GABARAPL1 (GABA type A receptor associated protein like 1), Gallus gallus

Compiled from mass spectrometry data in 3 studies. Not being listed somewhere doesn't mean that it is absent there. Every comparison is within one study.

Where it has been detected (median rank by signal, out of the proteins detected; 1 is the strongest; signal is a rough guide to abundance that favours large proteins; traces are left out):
liver: rank 1800 of 5300 (1 study)
brain: rank 3600 of 6300 (1 study)

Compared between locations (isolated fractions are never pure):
Gallus gallus embryo cells | migrasomes (collagen) vs cell body | 2.3-fold lower (n=3)
Gallus gallus embryo cells | migrasomes (trypsin) vs cell body | 2.3-fold lower (n=2)